pbs-6 Proteasome subunit beta type-1, Caenorhabditis elegans

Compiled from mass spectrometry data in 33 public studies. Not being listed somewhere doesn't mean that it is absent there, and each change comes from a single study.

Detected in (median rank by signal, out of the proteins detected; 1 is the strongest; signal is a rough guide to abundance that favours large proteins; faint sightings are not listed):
- embryo: rank 200 of 1900 (1 study)
- dauer larva: rank 490 of 3100 (1 study)
- whole body: rank 610 of 4700 (9 studies, middle half 420 to 670)
- whole worm: rank 430 of 1400 (1 study)
- larva: rank 670 of 3300 (1 study)
- whole animal: rank 790 of 4300 (5 studies, 160 to 1400)
- L4 larva: rank 750 of 3800 (2 studies, 390 to 1100)
- gonad: rank 630 of 2500 (1 study)
- gravid adult: rank 730 of 3400 (1 study)
- whole organism: rank 820 of 4100 (6 studies, 210 to 1200)
- adult worm: rank 690 of 2100 (1 study)
- germline: rank 500 of 720 (1 study)
- intestine: rank 860 of 2100 (1 study)
- young adult: rank 2100 of 5200 (2 studies, 690 to 3500)

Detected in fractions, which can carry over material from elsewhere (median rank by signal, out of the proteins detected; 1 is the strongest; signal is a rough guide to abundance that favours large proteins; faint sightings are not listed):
- whole-animal lysate, soluble fraction: rank 360 of 4000 (1 study)
- whole animal, insoluble fraction: rank 420 of 3900 (1 study)
- L4 larva, mitochondria: rank 640 of 5900 (1 study)
- whole-animal lysate, insoluble fraction: rank 680 of 2700 (1 study)

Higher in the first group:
- added Sip1 vs no added chaperone — insoluble fraction of lysate from non-synchronized hsp-17 deletion Caenorhabditis elegans heated at 37 °C — 6.5x (n=4)

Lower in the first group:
- added Sip1 vs no added chaperone — soluble fraction of lysate from non-synchronized hsp-17 deletion Caenorhabditis elegans heated at 37 °C — 1.5x (n=4)

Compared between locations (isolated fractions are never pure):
- gonad vs intestine, single-worm tissue — Caenorhabditis elegans — 1.7x higher (n=6)